sugar nucleotidyltransferase (graD1), Haloferax volcanii [HVO_1076]

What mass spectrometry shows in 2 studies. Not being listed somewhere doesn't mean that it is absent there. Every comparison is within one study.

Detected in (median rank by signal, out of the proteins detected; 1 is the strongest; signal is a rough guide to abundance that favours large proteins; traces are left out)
  cultured cells; no. 310 of 2200 (1 study)

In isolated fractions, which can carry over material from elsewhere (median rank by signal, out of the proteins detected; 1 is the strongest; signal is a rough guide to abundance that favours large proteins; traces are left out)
  cultured cells, soluble fraction; no. 94 of 2200 (1 study)
  cultured cells, membranes; no. 220 of 2200 (1 study)